Akkermansia muciniphila alaS, Alanine--tRNA ligase

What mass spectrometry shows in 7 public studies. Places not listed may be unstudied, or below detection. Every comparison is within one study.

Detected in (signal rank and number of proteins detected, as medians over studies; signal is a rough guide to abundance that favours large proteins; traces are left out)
cultured cells  no. 290 of 1400 (5 studies, 120 to 1000)
feces (Mus musculus with Bacteroides caecimuris with Akkermansia muciniphila)  no. 2600 of 3900 (1 study)

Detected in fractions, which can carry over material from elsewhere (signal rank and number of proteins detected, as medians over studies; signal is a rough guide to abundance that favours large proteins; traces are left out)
cultured cells, EV-free supernatant  no. 260 of 1000 (1 study)

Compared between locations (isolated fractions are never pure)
secreted fractions of Akkermansia muciniphila culture medium | extracellular vesicles vs EV-free supernatant | 4.2x lower (n=3)